**PSMB6 (Proteasome subunit beta) in Chlorocebus sabaeus**

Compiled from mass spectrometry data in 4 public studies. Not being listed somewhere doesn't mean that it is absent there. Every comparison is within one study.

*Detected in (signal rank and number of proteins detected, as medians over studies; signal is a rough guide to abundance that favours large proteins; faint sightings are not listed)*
  COS-7 cells | rank 740 of 7900 (1 study)
  Vero E6 cells (Chlorocebus sabaeus with Severe acute respiratory syndrome coronavirus 2) | rank 940 of 4400 (3 studies, 610 to 2400)
  Vero E6 cells | rank 2700 of 6100 (1 study)